Title: Proteins in the crude synaptosomal fraction of wild-type mouse striatum after rotarod training (rows 1–414 of 829)

Striata were taken from adult wild-type mice one day after the fifth session of a rotarod task, run while the animals received a cocktail of dopamine D1 and D2 receptor antagonists. The tissue was fractionated into a crude synaptosomal (P2) pellet, which holds nerve terminals with their synaptic vesicles and mitochondria, along with membranes and myelin fragments. These mice were the controls for knock-in mice that carry the Parkinson's disease-linked LRRK2 mutations R1441C or G2019S.

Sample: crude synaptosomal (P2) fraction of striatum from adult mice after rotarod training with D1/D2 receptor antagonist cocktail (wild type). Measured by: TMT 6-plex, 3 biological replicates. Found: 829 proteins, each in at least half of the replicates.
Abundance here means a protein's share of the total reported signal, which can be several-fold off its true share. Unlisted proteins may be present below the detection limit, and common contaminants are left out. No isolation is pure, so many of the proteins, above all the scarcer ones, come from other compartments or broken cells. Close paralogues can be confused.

gene name,name,abundance (%)
Atp1a3,Sodium/potassium-transporting ATPase subunit alpha-3,1.5
Cltc,Clathrin heavy chain 1,1.2
Stxbp1,Syntaxin-binding protein 1,1.1
Atp5f1a,"ATP synthase F(1) complex subunit alpha, mitochondrial",1.1
Sptan1,"Spectrin alpha chain, non-erythrocytic 1",1.1
Tubb5,Tubulin beta-5 chain,1.1
Sptbn1,"Spectrin beta chain, non-erythrocytic 1",1
Atp5f1b,"ATP synthase F(1) complex catalytic subunit beta, mitochondrial",1
Tuba1b,Tubulin alpha-1B chain,0.98
Hk1,Hexokinase-1,0.92
Actg1,"Actin, cytoplasmic 2",0.88
Cnp,"2',3'-cyclic-nucleotide 3'-phosphodiesterase",0.85
Ckb,Creatine kinase B-type,0.85
Basp1,Brain acid soluble protein 1,0.84
Pkm,Pyruvate kinase PKM,0.82
Gap43,Neuromodulin,0.8
Atp1a2,Sodium/potassium-transporting ATPase subunit alpha-2,0.79
Dnm1,Dynamin-1,0.75
Cntn1,Contactin-1,0.7
Hspa8,Heat shock cognate 71 kDa protein,0.69
Slc25a4,ADP/ATP translocase 1,0.69
Nsf,Vesicle-fusing ATPase,0.67
Mdh2,"Malate dehydrogenase, mitochondrial",0.65
Ncam1,Neural cell adhesion molecule 1,0.65
Aco2,"Aconitate hydratase, mitochondrial",0.65
Glud1,"Glutamate dehydrogenase 1, mitochondrial",0.62
Gapdh,Glyceraldehyde-3-phosphate dehydrogenase,0.59
Aldoa,Fructose-bisphosphate aldolase A,0.58
Ywhaz,14-3-3 protein zeta/delta,0.57
Map6,Microtubule-associated protein 6,0.55
Mbp,Myelin basic protein,0.54
Map1a,Microtubule-associated protein 1A,0.53
Syn1,Synapsin-1,0.52
Dpysl2,Dihydropyrimidinase-related protein 2,0.52
Slc1a2,Excitatory amino acid transporter 2,0.52
Plp1,Myelin proteolipid protein,0.52
Vdac1,Non-selective voltage-gated ion channel VDAC1,0.51
Got2,"Aspartate aminotransferase, mitochondrial",0.51
Eno1,Alpha-enolase,0.51
Idh3a,"Isocitrate dehydrogenase [NAD] subunit alpha, mitochondrial",0.5
Mdh1,"Malate dehydrogenase, cytoplasmic",0.49
Slc25a3,Solute carrier family 25 member 3,0.48
Slc6a11,Sodium- and chloride-dependent GABA transporter 3,0.47
Gdi1,Rab GDP dissociation inhibitor alpha,0.46
Atp6v1a,V-type proton ATPase catalytic subunit A,0.46
Gpi,Glucose-6-phosphate isomerase,0.44
Cs,"Citrate synthase, mitochondrial",0.44
Immt,MICOS complex subunit Mic60,0.43
Tppp,Tubulin polymerization-promoting protein,0.42
Glul,Glutamine synthetase,0.41
Syt1,Synaptotagmin-1,0.4
Atp1b1,Sodium/potassium-transporting ATPase subunit beta-1,0.4
Slc25a12,"Electrogenic aspartate/glutamate antiporter SLC25A12, mitochondrial",0.38
Stx1b,Syntaxin-1B,0.38
Ywhae,14-3-3 protein epsilon,0.37
Gnao1,Guanine nucleotide-binding protein G(o) subunit alpha,0.37
Ywhag,14-3-3 protein gamma,0.37
Pdia3,Protein disulfide-isomerase A3,0.37
Ndufs1,"NADH-ubiquinone oxidoreductase 75 kDa subunit, mitochondrial",0.37
Hspd1,"60 kDa heat shock protein, mitochondrial",0.37
Pgk1,Phosphoglycerate kinase 1,0.36
Atp1a1,Sodium/potassium-transporting ATPase subunit alpha-1,0.36
Mapt,Microtubule-associated protein tau,0.36
Ckmt1,"Creatine kinase U-type, mitochondrial",0.35
Gnb2,Guanine nucleotide-binding protein G(I)/G(S)/G(T) subunit beta-2,0.35
Ogdh,2-oxoglutarate dehydrogenase complex component E1,0.34
Atp5f1c,"ATP synthase F(1) complex subunit gamma, mitochondrial",0.33
Ap2b1,AP-2 complex subunit beta,0.33
Ppia,Peptidyl-prolyl cis-trans isomerase A,0.33
Uqcrc2,"Cytochrome b-c1 complex subunit 2, mitochondrial",0.33
Ywhah,14-3-3 protein eta,0.33
Tpi1,Triosephosphate isomerase,0.32
Sdha,"Succinate dehydrogenase [ubiquinone] flavoprotein subunit, mitochondrial",0.32
Vdac2,Non-selective voltage-gated ion channel VDAC2,0.32
Nefl,Neurofilament light polypeptide,0.32
Pacsin1,Protein kinase C and casein kinase substrate in neurons protein 1,0.31
Prkar2a,cAMP-dependent protein kinase type II-alpha regulatory subunit,0.3
Septin7,Septin-7,0.3
Ap2m1,AP-2 complex subunit mu,0.3
Septin5,Septin-5,0.3
Anxa5,Annexin A5,0.29
Hspe1,"10 kDa heat shock protein, mitochondrial",0.28
Ywhab,14-3-3 protein beta/alpha,0.28
Abat,"4-aminobutyrate aminotransferase, mitochondrial",0.28
Hspa9,"Stress-70 protein, mitochondrial",0.28
Gdi2,Rab GDP dissociation inhibitor beta,0.28
Gls,"Glutaminase kidney isoform, mitochondrial",0.27
Got1,"Aspartate aminotransferase, cytoplasmic",0.27
Uqcrc1,"Cytochrome b-c1 complex subunit 1, mitochondrial",0.26
Ina,Alpha-internexin,0.26
Pfkp,"ATP-dependent 6-phosphofructokinase, platelet type",0.26
Rab1a,Ras-related protein Rab-1A,0.26
Prdx6,Peroxiredoxin-6,0.26
Snap25,Synaptosomal-associated protein 25,0.26
Atp2b1,Plasma membrane calcium-transporting ATPase 1,0.26
Sucla2,"Succinate--CoA ligase [ADP-forming] subunit beta, mitochondrial",0.26
Ldhb,L-lactate dehydrogenase B chain,0.26
Slc25a5,ADP/ATP translocase 2,0.25
Cyfip2,Cytoplasmic FMR1-interacting protein 2,0.25
Mog,Myelin-oligodendrocyte glycoprotein,0.25
Camk2a,Calcium/calmodulin-dependent protein kinase type II subunit alpha,0.25
Ppp3ca,Protein phosphatase 3 catalytic subunit alpha,0.25
Atp5pb,"ATP synthase peripheral stalk subunit b, mitochondrial",0.24
Atp2b2,Plasma membrane calcium-transporting ATPase 2,0.24
Dync1h1,Cytoplasmic dynein 1 heavy chain 1,0.24
Hspa5,Endoplasmic reticulum chaperone BiP,0.24
Sv2a,Synaptic vesicle glycoprotein 2A,0.24
Epb41l2,Band 4.1-like protein 2,0.24
Gpd2,"Glycerol-3-phosphate dehydrogenase, mitochondrial",0.24
Ap2a1,AP-2 complex subunit alpha-1,0.24
Pdhb,"Pyruvate dehydrogenase E1 component subunit beta, mitochondrial",0.24
Atp6v1e1,V-type proton ATPase subunit E 1,0.23
Vsnl1,Visinin-like protein 1,0.23
Hsp90ab1,Heat shock protein HSP 90-beta,0.23
Slc4a4,Electrogenic sodium bicarbonate cotransporter 1,0.23
Ank2,Ankyrin-2,0.23
Bdh1,"D-beta-hydroxybutyrate dehydrogenase, mitochondrial",0.23
Dpysl3,Dihydropyrimidinase-related protein 3,0.23
Map2,Microtubule-associated protein 2,0.22
Uba52/Rps27a/Ubb/…,Ubiquitin-ribosomal protein eL40 fusion protein,0.22
Hsp90b1,Endoplasmin,0.22
Acat1,"Acetyl-CoA acetyltransferase, mitochondrial",0.22
Camk2b,Calcium/calmodulin-dependent protein kinase type II subunit beta,0.22
Rab3a,Ras-related protein Rab-3A,0.22
Hspa4,Heat shock 70 kDa protein 4,0.22
Prkar2b,cAMP-dependent protein kinase type II-beta regulatory subunit,0.22
Tomm70,Mitochondrial import receptor subunit TOM70,0.21
Amph,Amphiphysin,0.21
Prkcb,Protein kinase C beta type,0.21
Nfasc,Neurofascin,0.21
Eef1a1,Elongation factor 1-alpha 1,0.2
Syn2,Synapsin-2,0.2
Atp6v0a1,V-type proton ATPase 116 kDa subunit a 1,0.2
Ppp2r1a,Serine/threonine-protein phosphatase 2A 65 kDa regulatory subunit A alpha isoform,0.19
Atp6v1b2,"V-type proton ATPase subunit B, brain isoform",0.19
Slc12a5,Solute carrier family 12 member 5,0.19
Marcks,Myristoylated alanine-rich C-kinase substrate,0.19
Dld,"Dihydrolipoyl dehydrogenase, mitochondrial",0.19
Cycs,"Cytochrome c, somatic",0.19
Pgam1,Phosphoglycerate mutase 1,0.19
Canx,Calnexin,0.19
Epb41l3,Band 4.1-like protein 3,0.18
Slc3a2,Amino acid transporter heavy chain SLC3A2,0.18
Aldoc,Fructose-bisphosphate aldolase C,0.18
Slc8a2,Sodium/calcium exchanger 2,0.18
Sh3gl2,Endophilin-A1,0.18
Napb,Beta-soluble NSF attachment protein,0.18
Tufm,"Elongation factor Tu, mitochondrial",0.17
Cadm3,Cell adhesion molecule 3,0.17
Prdx3,"Thioredoxin-dependent peroxide reductase, mitochondrial",0.17
Pdha1,"Pyruvate dehydrogenase E1 component subunit alpha, somatic form, mitochondrial",0.17
Dpysl5,Dihydropyrimidinase-related protein 5,0.17
Myo5a,Unconventional myosin-Va,0.17
Plcb1,"1-phosphatidylinositol 4,5-bisphosphate phosphodiesterase beta-1",0.17
Ap2a2,AP-2 complex subunit alpha-2,0.17
Nefm,Neurofilament medium polypeptide,0.17
Ncdn,Neurochondrin,0.17
Ldha,L-lactate dehydrogenase A chain,0.17
Bcas1,Breast carcinoma-amplified sequence 1 homolog,0.17
Eno2,Gamma-enolase,0.17
Ndrg2,Protein NDRG2,0.17
Arf1/Arf3/Arf2,ADP-ribosylation factor 1,0.17
Atp5pd,"ATP synthase peripheral stalk subunit d, mitochondrial",0.17
Gnb1,Guanine nucleotide-binding protein G(I)/G(S)/G(T) subunit beta-1,0.17
Atp2a2,Sarcoplasmic/endoplasmic reticulum calcium ATPase 2,0.17
Cfl1,Cofilin-1,0.17
Cap1,Adenylyl cyclase-associated protein 1,0.17
Ahcyl1,S-adenosylhomocysteine hydrolase-like protein 1,0.17
Dlat,"Dihydrolipoyllysine-residue acetyltransferase component of pyruvate dehydrogenase complex, mitochondrial",0.16
Rph3a,Rabphilin-3A,0.16
Atp5po,"ATP synthase peripheral stalk subunit OSCP, mitochondrial",0.16
Cadps,Calcium-dependent secretion activator 1,0.16
Idh3g,"Isocitrate dehydrogenase [NAD] subunit gamma 1, mitochondrial",0.16
Vdac3,Non-selective voltage-gated ion channel VDAC3,0.16
Slc25a22,Mitochondrial glutamate carrier 1,0.16
Aqp4,Aquaporin-4,0.16
Bin1,Myc box-dependent-interacting protein 1,0.16
Efhd2,EF-hand domain-containing protein D2,0.16
Cltb,Clathrin light chain B,0.16
Atp1b2,Sodium/potassium-transporting ATPase subunit beta-2,0.16
Mag,Myelin-associated glycoprotein,0.16
Uqcrfs1,"Cytochrome b-c1 complex subunit Rieske, mitochondrial",0.16
Sdhb,"Succinate dehydrogenase [ubiquinone] iron-sulfur subunit, mitochondrial",0.16
Vcp,Transitional endoplasmic reticulum ATPase,0.16
Camkv,CaM kinase-like vesicle-associated protein,0.16
Ndufa9,"NADH dehydrogenase [ubiquinone] 1 alpha subcomplex subunit 9, mitochondrial",0.16
Stx1a,Syntaxin-1A,0.15
Bsn,Protein bassoon,0.15
Gatd3,"Glutamine amidotransferase-like class 1 domain-containing protein 3, mitochondrial",0.15
Ndufv1,"NADH dehydrogenase [ubiquinone] flavoprotein 1, mitochondrial",0.15
Chchd3,MICOS complex subunit Mic19,0.15
Gda,Guanine deaminase,0.15
Sod1,Superoxide dismutase [Cu-Zn],0.15
L1cam,Neural cell adhesion molecule L1,0.15
Uchl1,Ubiquitin carboxyl-terminal hydrolase isozyme L1,0.15
Prdx5,"Peroxiredoxin-5, mitochondrial",0.15
Actr3,Actin-related protein 3,0.15
Cend1,Cell cycle exit and neuronal differentiation protein 1,0.14
Tnr,Tenascin-R,0.14
Hsp90aa1,Heat shock protein HSP 90-alpha,0.14
Psap,Prosaposin,0.14
Calr,Calreticulin,0.14
Prrt2,Proline-rich transmembrane protein 2,0.14
Crym,Ketimine reductase mu-crystallin,0.14
Cox4i1,"Cytochrome c oxidase subunit 4 isoform 1, mitochondrial",0.14
Gstm1,Glutathione S-transferase Mu 1,0.14
Cox5b,"Cytochrome c oxidase subunit 5B, mitochondrial",0.14
Tln2,Talin-2,0.14
Snap91,Clathrin coat assembly protein AP180,0.14
Palm,Paralemmin-1,0.14
Rtn1,Reticulon-1,0.14
Ndufa2,NADH dehydrogenase [ubiquinone] 1 alpha subcomplex subunit 2,0.14
Pygb,"Glycogen phosphorylase, brain form",0.14
Syp,Synaptophysin,0.13
Cldn11,Claudin-11,0.13
Hspa12a,Heat shock 70 kDa protein 12A,0.13
Crmp1,Dihydropyrimidinase-related protein 1,0.13
P4hb,Protein disulfide-isomerase,0.13
Dlst,"Dihydrolipoyllysine-residue succinyltransferase component of 2-oxoglutarate dehydrogenase complex, mitochondrial",0.13
Uba1,Ubiquitin-like modifier-activating enzyme 1,0.13
Letm1,Mitochondrial proton/calcium exchanger protein,0.13
Picalm,Phosphatidylinositol-binding clathrin assembly protein,0.13
Mif,Macrophage migration inhibitory factor,0.13
Uqcr10,Cytochrome b-c1 complex subunit 9,0.13
Clta,Clathrin light chain A,0.13
Tubb4b,Tubulin beta-4B chain,0.13
Rac1,Ras-related C3 botulinum toxin substrate 1,0.13
Gad2,Glutamate decarboxylase 2,0.12
Coro1a,Coronin-1A,0.12
Slc17a7,Vesicular glutamate transporter 1,0.12
Tubb3,Tubulin beta-3 chain,0.12
Tubb2b,Tubulin beta-2B chain,0.12
Eef1a2,Elongation factor 1-alpha 2,0.12
Atp6v0d1,V-type proton ATPase subunit d 1,0.12
Park7,Parkinson disease protein 7 homolog,0.12
Ly6h,Lymphocyte antigen 6H,0.12
Dnajc5,DnaJ homolog subfamily C member 5,0.12
Acly,ATP-citrate synthase,0.12
Ak1,Adenylate kinase isoenzyme 1,0.12
Slc25a11,Mitochondrial 2-oxoglutarate/malate carrier protein,0.12
Snca,Alpha-synuclein,0.12
Baiap2,BAR/IMD domain-containing adapter protein 2,0.12
Capzb,F-actin-capping protein subunit beta,0.12
Ddah1,"N(G),N(G)-dimethylarginine dimethylaminohydrolase 1",0.12
Ncam2,Neural cell adhesion molecule 2,0.12
Anxa6,Annexin A6,0.12
Mtco2,Cytochrome c oxidase subunit 2,0.11
Ctsd,Cathepsin D,0.11
Ube2v1,Ubiquitin-conjugating enzyme E2 variant 1,0.11
Auh,"Methylglutaconyl-CoA hydratase, mitochondrial",0.11
Phb2,Prohibitin-2,0.11
Lgi1,Leucine-rich glioma-inactivated protein 1,0.11
Nckap1,Nck-associated protein 1,0.11
Stip1,Stress-induced-phosphoprotein 1,0.11
Rab6a,Ras-related protein Rab-6A,0.11
Rab5c,Ras-related protein Rab-5C,0.11
Synj1,Synaptojanin-1,0.11
Pfkm,"ATP-dependent 6-phosphofructokinase, muscle type",0.11
Vapa,Vesicle-associated membrane protein-associated protein A,0.11
Aldh5a1,"Succinate-semialdehyde dehydrogenase, mitochondrial",0.11
Ndufs2,"NADH dehydrogenase [ubiquinone] iron-sulfur protein 2, mitochondrial",0.11
Pde10a,"cAMP and cAMP-inhibited cGMP 3',5'-cyclic phosphodiesterase 10A",0.11
G3bp2,Ras GTPase-activating protein-binding protein 2,0.11
Fh,"Fumarate hydratase, mitochondrial",0.11
Dnajc6,Auxilin,0.1
Sfxn3,Sideroflexin-3,0.1
Nptn,Neuroplastin,0.1
Gpm6a,Neuronal membrane glycoprotein M6-a,0.1
Rtn4,Reticulon-4,0.1
Lsamp,Limbic system-associated membrane protein,0.1
Nme1,Nucleoside diphosphate kinase A,0.1
Tkt,Transketolase,0.099
Lasp1,LIM and SH3 domain protein 1,0.099
Ube2n,Ubiquitin-conjugating enzyme E2 N,0.099
Rab18,Ras-related protein Rab-18,0.098
Prnp,Major prion protein,0.098
Actn1,Alpha-actinin-1,0.097
Gnaz,Guanine nucleotide-binding protein G(z) subunit alpha,0.097
Prdx1,Peroxiredoxin-1,0.097
Cyb5b,Cytochrome b5 type B,0.096
Septin6,Septin-6,0.096
Add1,Alpha-adducin,0.096
Gna13,Guanine nucleotide-binding protein subunit alpha-13,0.095
Tuba4a,Tubulin alpha-4A chain,0.095
Phb1,Prohibitin 1,0.095
Asrgl1,Isoaspartyl peptidase/L-asparaginase,0.095
Calb2,Calretinin,0.095
Pde1b,"Dual specificity calcium/calmodulin-dependent 3',5'-cyclic nucleotide phosphodiesterase 1B",0.094
Oxct1,"Succinyl-CoA:3-ketoacid coenzyme A transferase 1, mitochondrial",0.094
Gnaq,Guanine nucleotide-binding protein G(q) subunit alpha,0.094
Sv2b,Synaptic vesicle glycoprotein 2B,0.093
Cdc42,Cell division control protein 42 homolog,0.093
Prkcg,Protein kinase C gamma type,0.093
Septin9,Septin-9,0.092
Ywhaq,14-3-3 protein theta,0.092
Cct4,T-complex protein 1 subunit delta,0.092
Cplx2/Cplx1,Complexin-2,0.091
Vat1l,Synaptic vesicle membrane protein VAT-1 homolog-like,0.091
Map1b,Microtubule-associated protein 1B,0.09
Rrbp1,Ribosome-binding protein 1,0.09
Cpe,Carboxypeptidase E,0.09
Pcp4,Calmodulin regulator protein PCP4,0.089
Psma6,Proteasome subunit alpha type-6,0.089
Hadha,"Trifunctional enzyme subunit alpha, mitochondrial",0.089
Rps3a,Small ribosomal subunit protein eS1,0.089
Ndufs3,"NADH dehydrogenase [ubiquinone] iron-sulfur protein 3, mitochondrial",0.088
Aifm1,"Apoptosis-inducing factor 1, mitochondrial",0.088
Rhob,Rho-related GTP-binding protein RhoB,0.087
Cdh13,Cadherin-13,0.087
Ptprz1,Receptor-type tyrosine-protein phosphatase zeta,0.086
Acsl6,Long-chain-fatty-acid--CoA ligase 6,0.085
Eef1g,Elongation factor 1-gamma,0.085
Opa1,"Dynamin-like GTPase OPA1, mitochondrial",0.085
Arfgap1,ADP-ribosylation factor GTPase-activating protein 1,0.085
Lap3,Cytosol aminopeptidase,0.084
Wdr1,WD repeat-containing protein 1,0.084
Sirt2,NAD-dependent protein deacetylase sirtuin-2,0.083
Tagln3,Transgelin-3,0.083
Alb,Albumin,0.083
Cadm4,Cell adhesion molecule 4,0.081
Sod2,"Superoxide dismutase [Mn], mitochondrial",0.081
Phf24,PHD finger protein 24,0.081
Dbn1,Drebrin,0.081
Napg,Gamma-soluble NSF attachment protein,0.08
Calm3/Calm2/Calm1,Calmodulin-3,0.08
Cyc1,"Cytochrome c1, heme protein, mitochondrial",0.08
Omg,Oligodendrocyte-myelin glycoprotein,0.08
Rab7a,Ras-related protein Rab-7a,0.079
Mtch1,Mitochondrial carrier homolog 1,0.079
Igsf8,Immunoglobulin superfamily member 8,0.079
Rpl13,Large ribosomal subunit protein eL13,0.079
Hepacam,Hepatic and glial cell adhesion molecule,0.079
Ndufb10,NADH dehydrogenase [ubiquinone] 1 beta subcomplex subunit 10,0.079
Ndufa10,"NADH dehydrogenase [ubiquinone] 1 alpha subcomplex subunit 10, mitochondrial",0.078
Pc,"Pyruvate carboxylase, mitochondrial",0.078
Ntm,Neurotrimin,0.077
Cisd1,CDGSH iron-sulfur domain-containing protein 1,0.077
Rab11a/Rab11b,Ras-related protein Rab-11A,0.077
Rpl34,Large ribosomal subunit protein eL34,0.076
Me3,"NADP-dependent malic enzyme, mitochondrial",0.076
Acot7,Cytosolic acyl coenzyme A thioester hydrolase,0.076
Slc2a3,"Solute carrier family 2, facilitated glucose transporter member 3",0.075
Ndufs8,"NADH dehydrogenase [ubiquinone] iron-sulfur protein 8, mitochondrial",0.075
Cd47,Leukocyte surface antigen CD47,0.074
Pclo,Protein piccolo,0.073
Ndufs7,"NADH dehydrogenase [ubiquinone] iron-sulfur protein 7, mitochondrial",0.072
Sncb,Beta-synuclein,0.072
Myh10,Myosin-10,0.072
Vps26b,Vacuolar protein sorting-associated protein 26B,0.071
Usp5,Ubiquitin carboxyl-terminal hydrolase 5,0.071
Pde2a,"cGMP-dependent 3',5'-cyclic phosphodiesterase",0.071
Ank3,Ankyrin-3,0.071
Gstp1/Gstp2,Glutathione S-transferase P 1,0.071
Eef2,Elongation factor 2,0.071
Ndufa4,Cytochrome c oxidase subunit NDUFA4,0.071
Tcp1,T-complex protein 1 subunit alpha,0.071
Atp6v1h,V-type proton ATPase subunit H,0.07
Fscn1,Fascin,0.07
Tmed2,Transmembrane emp24 domain-containing protein 2,0.069
Dpp6,A-type potassium channel modulatory protein DPP6,0.069
Acot9/Acot10,"Acyl-coenzyme A thioesterase 9, mitochondrial",0.068
Oxr1,Oxidation resistance protein 1,0.068
Smap1,Stromal membrane-associated protein 1,0.067
Gnai2,Guanine nucleotide-binding protein G(i) subunit alpha-2,0.067
Gpd1l,Glycerol-3-phosphate dehydrogenase 1-like protein,0.067
Ca2,Carbonic anhydrase 2,0.066
Dhrs1,Dehydrogenase/reductase SDR family member 1,0.066
Hbb-b1/Hbb-b2,Hemoglobin subunit beta-1,0.066
Rap1b/Rap1a,Ras-related protein Rap-1b,0.066
Bcl2l13,Bcl-2-like protein 13,0.066
Hpcal4,Hippocalcin-like protein 4,0.065
Ndufv2,"NADH dehydrogenase [ubiquinone] flavoprotein 2, mitochondrial",0.065
Gpm6b,Neuronal membrane glycoprotein M6-b,0.065
Atp6v1d,V-type proton ATPase subunit D,0.065
Atp5f1d,"ATP synthase F(1) complex subunit delta, mitochondrial",0.065
Cct8,T-complex protein 1 subunit theta,0.065
Aldh1a1,Aldehyde dehydrogenase 1A1,0.064
Pfn2,Profilin-2,0.064
Camk2g,Calcium/calmodulin-dependent protein kinase type II subunit gamma,0.064
Lrpprc,"Leucine-rich PPR motif-containing protein, mitochondrial",0.064
Fabp3,"Fatty acid-binding protein, heart",0.064
Sfxn5,Sideroflexin-5,0.064
Pgm2l1,"Glucose 1,6-bisphosphate synthase",0.063
Ahcyl2,Putative adenosylhomocysteinase 3,0.062
Cyb5r1,NADH-cytochrome b5 reductase 1,0.062
Cand1,Cullin-associated NEDD8-dissociated protein 1,0.062
Prdx2,Peroxiredoxin-2,0.061
Pebp1,Phosphatidylethanolamine-binding protein 1,0.061
Atp1b3,Sodium/potassium-transporting ATPase subunit beta-3,0.061
Fasn,Fatty acid synthase,0.061
Pygm,"Glycogen phosphorylase, muscle form",0.06
Gnas,Guanine nucleotide-binding protein G(s) subunit alpha isoforms short,0.059
Thy1,Thy-1 membrane glycoprotein,0.059
Atp5mf,"ATP synthase F(0) complex subunit f, mitochondrial",0.059
Dnm1l,Dynamin-1-like protein,0.059
Hist1h2ap/Hist1h2ao/Hist1h2an/…,Histone H2A type 1-P,0.058
Lin7b/Lin7a/Lin7c,Protein lin-7 homolog B,0.058
Map2k1,Dual specificity mitogen-activated protein kinase kinase 1,0.058
Cox6b1,Cytochrome c oxidase subunit 6B1,0.058
Adam22,Disintegrin and metalloproteinase domain-containing protein 22,0.058
Pura,Transcriptional activator protein Pur-alpha,0.058
mt-Nd2,NADH-ubiquinone oxidoreductase chain 2,0.058
Srcin1,SRC kinase signaling inhibitor 1,0.057
Ermn,Ermin,0.057
Gk/Gk2,Glycerol kinase,0.056
Gnb5,Guanine nucleotide-binding protein subunit beta-5,0.056
Abi1,Abl interactor 1,0.056
Slc1a3,Excitatory amino acid transporter 1,0.056
Ndufb11,"NADH dehydrogenase [ubiquinone] 1 beta subcomplex subunit 11, mitochondrial",0.056
Prkaca,cAMP-dependent protein kinase catalytic subunit alpha,0.056
Ndufa3,NADH dehydrogenase [ubiquinone] 1 alpha subcomplex subunit 3,0.056
Aldh2,"Aldehyde dehydrogenase, mitochondrial",0.055
Ndufa7,NADH dehydrogenase [ubiquinone] 1 alpha subcomplex subunit 7,0.055
Abcb8,Mitochondrial potassium channel ATP-binding subunit,0.055

Values are each protein's share of the total measured signal, not absolute amounts. Near the top are proteins of the nerve terminal and its vesicle cycle, such as the neuronal sodium pump Atp1a3, clathrin, Stxbp1, dynamin-1 and synapsin-1, together with many mitochondrial enzymes, as expected for a P2 fraction. Myelin proteins (Mbp, Plp1, Cnp) and astrocytic transporters (Slc1a2, Slc6a11, glutamine synthetase) are also abundant, so this crude fraction is not purely synaptic. Striatum-enriched signalling proteins such as the olfactory-type G protein Gnal and Pde2a are detected at lower levels.